# gap – Glyceraldehyde-3-phosphate dehydrogenase, Rhizobium favelukesii

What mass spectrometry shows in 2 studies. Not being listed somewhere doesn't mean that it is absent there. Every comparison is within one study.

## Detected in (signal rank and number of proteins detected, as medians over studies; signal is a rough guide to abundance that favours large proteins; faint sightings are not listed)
cultured cells; no. 57 of 3300 (1 study)

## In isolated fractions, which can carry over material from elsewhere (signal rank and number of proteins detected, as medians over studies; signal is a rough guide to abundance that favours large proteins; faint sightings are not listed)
cultured cells, cytosol; no. 14 of 1800 (1 study)
cultured cells, culture medium; no. 130 of 1000 (1 study)
cultured cells, membranes; no. 470 of 2800 (1 study)